Gallus gallus EHHADH (Enoyl-CoA hydratase)

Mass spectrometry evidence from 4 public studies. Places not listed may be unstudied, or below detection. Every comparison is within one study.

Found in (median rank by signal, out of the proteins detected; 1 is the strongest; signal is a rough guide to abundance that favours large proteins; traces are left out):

liver  no. 190 of 3300 (2 studies, 140 to 230)
chondrogenic micromass culture  no. 3100 of 5900 (1 study)

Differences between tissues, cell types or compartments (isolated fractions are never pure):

migrasomes (trypsin) vs cell body, in Gallus gallus embryo cells: 2.7-fold higher (n=2)